## Synaptic vesicle membrane protein VAT-1 homolog-like (Vat1l) in Mus musculus

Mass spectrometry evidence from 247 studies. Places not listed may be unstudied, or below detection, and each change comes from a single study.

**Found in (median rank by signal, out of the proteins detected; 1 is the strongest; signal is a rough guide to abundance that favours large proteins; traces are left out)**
- NSC-34 cells — no. 67 of 6300 (1 study)
- peripheral nerve — no. 53 of 2900 (1 study)
- sciatic nerve — no. 100 of 5500 (6 studies, 49 to 160)
- hypothalamus — no. 180 of 3900 (9 studies, middle half 170 to 280)
- ventral tegmental area — no. 210 of 3200 (1 study)
- dorsal root ganglion — no. 330 of 7900 (3 studies, 54 to 410)
- suprachiasmatic nucleus — no. 170 of 1500 (1 study)
- brain endothelial cells — no. 320 of 4900 (4 studies, 200 to 680)
- medial forebrain bundle — no. 210 of 1500 (1 study)
- neural retina — no. 460 of 6200 (2 studies, 380 to 530)
- midbrain — no. 410 of 5100 (1 study)
- brainstem — no. 420 of 5000 (2 studies, 400 to 440)
- thalamus — no. 430 of 5200 (2 studies, 400 to 450)
- ventral mesencephalon — no. 250 of 1500 (1 study)
- spinal cord — no. 410 of 3300 (6 studies, 260 to 620)
- pancreatic islets — no. 540 of 5700 (6 studies, 320 to 1400)
- retina — no. 410 of 3100 (15 studies, middle half 390 to 580)
- circle of Willis — no. 480 of 4000 (1 study)
- forebrain — no. 560 of 4700 (2 studies, 380 to 730)
- striatum — no. 560 of 4700 (11 studies, middle half 480 to 690)
- nucleus accumbens — no. 350 of 1700 (4 studies, 190 to 500)
- cerebellum — no. 540 of 3500 (12 studies, middle half 480 to 660)
- Neuro-2a cells — no. 700 of 5200 (4 studies, 580 to 910)
- MIN6 cells — no. 760 of 5600 (2 studies, 570 to 940)
- prefrontal cortex — no. 760 of 5600 (4 studies, 510 to 810)
- cultured hippocampal neurons — no. 680 of 4400 (1 study)
- cortex — no. 610 of 3400 (4 studies, 470 to 990)
- brain — no. 740 of 5000 (43 studies, middle half 500 to 940)
- caudate putamen — no. 430 of 1500 (1 study)
- Purkinje cells — no. 620 of 2600 (1 study)
- lung tumor — no. 850 of 4400 (1 study)
- frontal cortex — no. 1000 of 4200 (3 studies, 580 to 1500)
- subcutaneous adipose tissue — no. 1500 of 8700 (1 study)
- corpus callosum — no. 1200 of 5100 (2 studies, 700 to 1700)
- cerebral cortex — no. 1100 of 4800 (14 studies, middle half 790 to 1300)
- mixed forebrain culture — no. 960 of 3300 (1 study)
- olfactory bulb — no. 1100 of 3600 (3 studies, 820 to 2500)
- primary neurons — no. 1700 of 9200 (1 study)
- medial prefrontal cortex — no. 910 of 2400 (1 study)
- microglia — no. 1500 of 6000 (6 studies, 410 to 4100)
- embryo head — no. 1700 of 7400 (1 study)
- neural progenitor cells — no. 950 of 2400 (1 study)
- hippocampus — no. 1400 of 4400 (38 studies, middle half 960 to 1700)
- neuroblastoma tumor — no. 2100 of 8200 (2 studies, 1900 to 2300)
- cortico-hippocampal neurons — no. 1500 of 3800 (1 study)
- adipose tissue — no. 2100 of 6500 (1 study)
- hippocampal neurons — no. 2300 of 7300 (2 studies, 1800 to 2700)
- cortical neurons — no. 2100 of 5200 (8 studies, middle half 1300 to 2300)
- cultured microglia — no. 2400 of 7000 (1 study)
- neocortex — no. 2100 of 5100 (1 study)
- tendon — no. 1500 of 2300 (1 study)
- cortical neurons (Mus musculus with West Nile virus) — no. 2200 of 4800 (1 study)
- lens fiber cells — no. 1600 of 2400 (1 study)
- muscle — no. 2000 of 3500 (1 study)
- large intestine — no. 2900 of 7300 (1 study)
- subcutaneous white adipose tissue — no. 2800 of 6100 (3 studies, 2400 to 3300)
- diaphragm — no. 2900 of 6100 (1 study)
- brown adipose tissue — no. 3100 of 5600 (6 studies, 2600 to 3500)
- dentate gyrus — no. 2900 of 4700 (1 study)
- visceral adipose tissue — no. 3900 of 8700 (1 study)
- forebrain excitatory neurons — no. 3000 of 4700 (1 study)
- stomach — no. 3900 of 7700 (3 studies, 3300 to 4700)
- astrocytes — no. 4000 of 6800 (2 studies, 2900 to 5000)
- colon — no. 4600 of 8800 (3 studies, 3700 to 4900)
- paw skin — no. 4500 of 6900 (2 studies, 4000 to 5000)
- skeletal muscle — no. 4700 of 7500 (2 studies, 4600 to 4900)
- intestine — no. 5300 of 8000 (1 study)

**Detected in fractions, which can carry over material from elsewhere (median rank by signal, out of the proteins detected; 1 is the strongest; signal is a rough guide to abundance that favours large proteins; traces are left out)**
- sciatic nerve, myelin — no. 59 of 1000 (1 study)
- striatum, synaptosomes — no. 370 of 7800 (1 study)
- inferior colliculus, synaptosome-enriched P2 fraction — no. 420 of 4700 (1 study)
- synaptosomes — no. 490 of 3000 (1 study)
- striatum synaptosomes, synaptosomes — no. 460 of 2500 (1 study)
- Neuro-2a cells, soluble fraction — no. 370 of 1300 (1 study)
- cerebral cortex, synaptosomes — no. 840 of 6400 (2 studies, 700 to 970)
- retina outer nuclear layer, outer nuclear layer — no. 600 of 3200 (1 study)
- brain, mitochondria — no. 620 of 3100 (1 study)
- brain, synaptosomes — no. 480 of 1800 (1 study)
- brain, membranes — no. 630 of 2800 (2 studies, 220 to 1000)
- cortical neuron neurites, neurites — no. 800 of 4500 (1 study)
- hippocampus, cytosol — no. 1100 of 7800 (1 study)
- retina, membranes — no. 870 of 4200 (1 study)
- hepatic stellate cells, cytosol — no. 750 of 3100 (1 study)
- hippocampus, synaptosomes — no. 980 of 5000 (3 studies, 680 to 1700)
- cerebral cortex, cytosol — no. 1300 of 8200 (1 study)
- brain, extracellular vesicles — no. 990 of 3700 (1 study)
- cerebral cortex, synaptoneurosomes — no. 1500 of 8600 (1 study)
- cortical neuron soma, soma — no. 1300 of 5800 (1 study)
- brain, synaptoneurosomes — no. 1200 of 4300 (1 study)
- brain microvessels, microvascular fragments — no. 2100 of 9100 (1 study)

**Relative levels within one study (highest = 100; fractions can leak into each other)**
- brain 100, kidney 8, liver 3
- cultured microglia 100, microglia 36
- cerebellum 100, cerebral cortex 38, hippocampus 31
- brain 100, liver 11, kidney 9
- brain 100, heart 37, large intestine 15, subcutaneous white adipose tissue 14, down to spleen 4
- sciatic nerve 100, dorsal root ganglion 29, dorsal spinal cord 25, paw skin 1
- fractions of neural stem cells: cytosol 100, whole 49, nucleus 12
- tectum 100, striatum 97, septum 86, cerebellum 55, down to hippocampus 22

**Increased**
- visceral white adipose tissue of adult male C57BL/6 mice; high-fat diet vs control diet: 8.7-fold (n=6)

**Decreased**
- mouse embryonic fibroblasts and early iPSC colonies during reprogramming with Yamanaka factors; CYLD-deficient vs wild-type, day 3 of reprogramming: quantified only in WT day 3 (n=3)
- mouse embryonic fibroblasts and early iPSC colonies during reprogramming with Yamanaka factors; CYLD-deficient vs wild-type, day 4 of reprogramming: quantified only in WT day 4 (n=3)
- microdissected small cell lung cancer tumor areas from formalin-fixed lungs of RPF genetically engineered mice; cisplatin-treated repopulating lesions vs vehicle-treated central lesions: 6-fold (n=4)
- microdissected small cell lung cancer tumor areas from formalin-fixed lungs of RPF genetically engineered mice; cisplatin-treated alveolar lesions vs vehicle-treated central lesions: 9.9-fold (n=3)
- YFP-high sorted Purkinje neurons of mice; Mfn2 knockout vs control, at 8 weeks: 1.6-fold (n=3)
- sciatic nerve of 4-week-old male mice; spared nerve injury vs sham surgery, 14 days after: 2-fold (n=6)
- sciatic nerve tissue of adult mice; low-pain neuromas vs uninjured intact nerves: 1.4-fold (n=6)
- sciatic nerve tissue of adult mice; high-pain neuromas vs uninjured intact nerves: 1.4-fold (n=6)

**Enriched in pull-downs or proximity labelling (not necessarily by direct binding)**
- streptavidin pull-downs from cortex of adult mice; Aldh1l1-TurboID astrocyte pull-down vs no-TurboID control pull-down: quantified only in astrocyte TurboID (n=5)
- anti-HA lysosome immunoprecipitates from mouse Neuro-2a neuroblastoma cells; TMEM192-3xHA anti-HA LysoIP vs untagged background, cells without human APOE: 6.9-fold (n=3)

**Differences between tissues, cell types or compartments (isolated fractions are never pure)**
- Mus musculus; brain capillary fraction vs whole brain lysate: 4.9-fold lower (n=4)
- Mus musculus; isolated brain endothelial cells vs full brain tissue: 1.5-fold lower (n=4)
- Mus musculus synaptic membranes; cerebellum vs hippocampus, males: 11-fold higher (n=4)
- Mus musculus; distal vs proximal colon epithelium: 1.7-fold lower (n=4)
- Mus musculus; cranial vs spinal motor neurons, both untreated at 0 h: 1.7-fold higher (n=2)
- Mus musculus; hippocampus vs cerebral cortex: 1.8-fold lower (n=16)
- Mus musculus; kidney vs brain: 13-fold lower (n=2)
- Mus musculus; kidney vs brain: 12-fold lower (n=2)
- Mus musculus; liver vs brain: 32-fold lower (n=2)
- Mus musculus; liver vs brain: 9.1-fold lower (n=2)
- mouse neural stem cells; nucleus vs cytosol: 8.6-fold lower (n=4)
- Mus musculus; outer nuclear layer vs photoreceptor segments, in control mice: 5.4-fold higher (n=6)